# SCO5798, Secreted protein, Streptomyces coelicolor

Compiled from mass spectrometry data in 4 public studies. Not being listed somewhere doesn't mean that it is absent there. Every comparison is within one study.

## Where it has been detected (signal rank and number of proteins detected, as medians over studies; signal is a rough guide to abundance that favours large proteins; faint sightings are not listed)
cultured cells  no. 820 of 1900 (4 studies, 520 to 1000)

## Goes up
41 h vs 29 h after inoculation (after vs before phosphate depletion) — mycelium of Streptomyces coelicolor M145 from batch fermentations — 2.1x (n=3)
M1152 vs M145 at 33 h after inoculation — mycelium of Streptomyces coelicolor M1152 from batch fermentations vs mycelium of Streptomyces coelicolor M145 from batch fermentations — 4.6x (n=3)

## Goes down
strain 2H1A vs wild type — Streptomyces coelicolor colonies grown on SFM agar — 2x (n=3)
strain 2H1I vs wild type — Streptomyces coelicolor colonies grown on SFM agar — 3.8x (n=3)
strain 8H1B vs wild type — Streptomyces coelicolor colonies grown on SFM agar — 3x (n=3)
strain 9H1A vs wild type — Streptomyces coelicolor colonies grown on SFM agar — 4.5x (n=3)
strain 9H1B vs wild type — Streptomyces coelicolor colonies grown on SFM agar — 2.9x (n=3)